== RNA helicase aquarius (salsa) in Drosophila melanogaster ==

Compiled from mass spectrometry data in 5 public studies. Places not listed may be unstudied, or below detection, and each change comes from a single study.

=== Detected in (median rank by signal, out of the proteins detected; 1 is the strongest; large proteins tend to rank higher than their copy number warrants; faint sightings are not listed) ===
- S2 cells	rank 590 of 1400 (1 study)
- S2 cells (Drosophila melanogaster with Cricket paralysis virus)	rank 600 of 1400 (1 study)
- head	rank 1200 of 3800 (1 study)
- prepupa	rank 3000 of 6900 (1 study)
- larva	rank 3400 of 5100 (2 studies, 3100 to 3600)

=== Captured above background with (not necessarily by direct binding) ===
- UV crosslinked vs non-crosslinked, in oligo-dT polyA+ RNA pull-downs from Drosophila S2 cells: 160-fold (n=3)
- formaldehyde crosslinked vs non-crosslinked, in oligo-dT polyA+ RNA pull-downs from Drosophila S2 cells: 20-fold (n=3)